# Effect of the proteasome inhibitor MG132 on the cytosolic proteome of wild-type HEK293 cells

Wild-type human HEK293 cells were treated with MG132 or left untreated, and cytosolic fractions were compared by label-free mass spectrometry. MG132 blocks the proteolytic activity of the proteasome, so proteins with rapid ubiquitin-dependent turnover accumulate.

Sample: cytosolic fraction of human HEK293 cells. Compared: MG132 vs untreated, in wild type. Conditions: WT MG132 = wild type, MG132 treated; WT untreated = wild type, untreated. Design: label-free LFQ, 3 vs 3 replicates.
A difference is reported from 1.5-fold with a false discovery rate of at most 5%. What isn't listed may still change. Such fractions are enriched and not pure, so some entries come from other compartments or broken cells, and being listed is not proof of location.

Of 3408 proteins compared, 63 were higher and 11 lower in “WT MG132” than in “WT untreated”.

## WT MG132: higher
Catenin beta-1 (CTNNB1): 37x, 3/3 agree; E3 ubiquitin-protein ligase RNF187 (RNF187): 9.7x, 3/3 agree; TSC22 domain family protein 3 (TSC22D3): 6.2x, 3/3 agree; Akirin-2 (AKIRIN2): 4x, 3/3 agree; Zinc finger MYND domain-containing protein 19 (ZMYND19): 3.8x, 3/3 agree; Prenylated Rab acceptor protein 1 (RABAC1): 3.4x, 3/3 agree; Interferon-related developmental regulator 1 (IFRD1): 3x, 3/3 agree; Activity-regulated cytoskeleton-associated protein (ARC): 2.9x, 3/3 agree; Basigin (BSG): 2.5x, 3/3 agree; Sodium/potassium-transporting ATPase subunit alpha-1 (ATP1A1): 2.4x, 3/3 agree; E3 ubiquitin-protein ligase Praja-2 (PJA2): 2.4x, 3/3 agree; DNA-binding protein inhibitor ID-4 (ID4): 2.2x, 3/3 agree; Guanine nucleotide-binding protein G(s) subunit alpha isoforms short (GNAS): 2.1x, 3/3 agree; Protein mono-ADP-ribosyltransferase PARP4 (PARP4): 2.1x, 3/3 agree; Prostate tumor-overexpressed gene 1 protein (PTOV1): 2.1x, 3/3 agree; Sodium channel modifier 1 (SCNM1): 2.1x, 2/2 agree; Mitotic-spindle organizing protein 2B (MZT2B): 2.1x, 3/3 agree; Eukaryotic translation initiation factor 2-alpha kinase 1 (EIF2AK1): 2.1x, 3/3 agree.
AN1-type zinc finger protein 5 (ZFAND5): 2.1x, 3/3 agree; CUE domain-containing protein 2 (CUEDC2): 2.1x, 3/3 agree; Short transient receptor potential channel 4-associated protein (TRPC4AP): 2x, 3/3 agree; Anaphase-promoting complex subunit 16 (ANAPC16): 2x, 3/3 agree; E3 ubiquitin-protein ligase TRIM11 (TRIM11): 2x, 3/3 agree; Cytochrome b-c1 complex subunit 6, mitochondrial (UQCRH): 1.9x, 3/3 agree; Ethanolamine kinase 1 (ETNK1): 1.9x, 3/3 agree; Mortality factor 4-like protein 2 (MORF4L2): 1.9x, 3/3 agree; Transcription initiation factor TFIID subunit 7 (TAF7): 1.9x, 3/3 agree; Securin (PTTG1/PTTG2): 1.9x, 2/2 agree; Catenin alpha-1 (CTNNA1): 1.8x, 3/3 agree; Transcription elongation factor A protein-like 4 (TCEAL4): 1.8x, 3/3 agree; BOS complex subunit NOMO1 (NOMO1/NOMO3/NOMO2): 1.8x, 3/3 agree; Ankyrin repeat and SOCS box protein 3 (ASB3): 1.8x, 3/3 agree; Outer kinetochore KNL1 complex subunit ZWINT (ZWINT): 1.7x, 3/3 agree; Activator of basal transcription 1 (ABT1): 1.7x, 3/3 agree; 45 kDa calcium-binding protein (SDF4): 1.7x, 3/3 agree; Heat shock factor-binding protein 1 (HSBP1): 1.7x, 3/3 agree.
Protein AF1q (MLLT11): 1.7x, 3/3 agree; Protein Red (IK): 1.7x, 3/3 agree; Mitotic checkpoint serine/threonine-protein kinase BUB1 (BUB1): 1.7x, 3/3 agree; Claspin (CLSPN): 1.6x, 3/3 agree; ADP-ribosylation factor-binding protein GGA2 (GGA2): 1.6x, 3/3 agree; Double-strand-break repair protein rad21 homolog (RAD21): 1.6x, 3/3 agree; TIMELESS-interacting protein (TIPIN): 1.6x, 3/3 agree; THO complex subunit 2 (THOC2): 1.6x, 3/3 agree; Cleavage and polyadenylation specificity factor subunit 2 (CPSF2): 1.6x, 3/3 agree; AT-rich interactive domain-containing protein 4B (ARID4B): 1.6x, 3/3 agree; S-adenosylmethionine decarboxylase proenzyme (AMD1): 1.6x, 3/3 agree; Protein Spindly (SPDL1): 1.6x, 3/3 agree; Lymphoid-specific helicase (HELLS): 1.6x, 3/3 agree; H/ACA ribonucleoprotein complex subunit 3 (NOP10): 1.6x, 3/3 agree; H/ACA ribonucleoprotein complex subunit 1 (GAR1): 1.6x, 3/3 agree; Sestrin-2 (SESN2): 1.5x, 3/3 agree; Armadillo repeat-containing protein 1 (ARMC1): 1.5x, 3/3 agree; HAUS augmin-like complex subunit 1 (HAUS1): 1.5x, 3/3 agree.
p53 and DNA damage-regulated protein 1 (PDRG1): 1.5x, 3/3 agree; U3 small nucleolar RNA-associated protein NOL7 (NOL7): 1.5x, 3/3 agree; Histone RNA hairpin-binding protein (SLBP): 1.5x, 3/3 agree; ATPase family AAA domain-containing protein 2 (ATAD2): 1.5x, 3/3 agree.

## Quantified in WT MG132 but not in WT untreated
Bax inhibitor 1 (TMBIM6): 3/3 replicates; EP300-interacting inhibitor of differentiation 1 (EID1): 3/3 replicates; Ornithine decarboxylase (ODC1): 3/3 replicates; Translocon-associated protein subunit delta (SSR4): 3/3 replicates; Thioredoxin-like protein 4B (TXNL4B): 3/3 replicates.

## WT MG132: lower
Galectin-3-binding protein (LGALS3BP): 2.6x, 2/2 agree; Sequestosome-1 (SQSTM1): 2.3x, 3/3 agree; ADP/ATP translocase 2 (SLC25A5/SLC25A4): 2x, 3/3 agree; Cellular tumor antigen p53 (TP53): 1.9x, 3/3 agree; Retrotransposon Gag-like protein 8C (RTL8C): 1.7x, 3/3 agree; Small ubiquitin-related modifier 1 (SUMO1/SUMO1P1): 1.7x, 3/3 agree; Golgi to ER traffic protein 4 homolog (GET4): 1.6x, 3/3 agree; Myeloid leukemia factor 2 (MLF2): 1.6x, 3/3 agree; Ubiquitin-like protein 4A (UBL4A): 1.6x, 3/3 agree; BAG family molecular chaperone regulator 2 (BAG2): 1.6x, 3/3 agree; Small ubiquitin-related modifier 2 (SUMO2/SUMO4): 1.5x, 3/3 agree.

Beta-catenin (CTNNB1), a classic substrate of the destruction complex and the proteasome, shows by far the largest rise. Other short-lived regulators such as RNF187, TSC22D3, AKIRIN2, securin (PTTG1) and ODC1 also increase. SQSTM1 and the SUMO proteins fall in the soluble cytosol, plausibly because they move into insoluble ubiquitinated aggregates or conjugates during proteasome inhibition.